T19H5.4 Uncharacterized protein T19H5.4, Caenorhabditis elegans

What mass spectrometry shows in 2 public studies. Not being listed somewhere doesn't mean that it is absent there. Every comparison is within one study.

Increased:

  UV-B (60 mJ/cm2, 6 h) vs mock treatment, in whole L1 larvae of Caenorhabditis elegans (wild type N2): 2.7-fold (n=5)
  UV-B (60 mJ/cm2, 6 h) vs mock treatment, in whole L1 larvae of Caenorhabditis elegans lin-52(n771) mutants: 1.8-fold (n=5)

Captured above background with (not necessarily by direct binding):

  DAF-16::TurboID pull-down vs control line pull-down, wild-type background, in streptavidin pull-downs of biotinylated proteins from whole Caenorhabditis elegans animals: quantified only in DAF-16 wild type (n=3)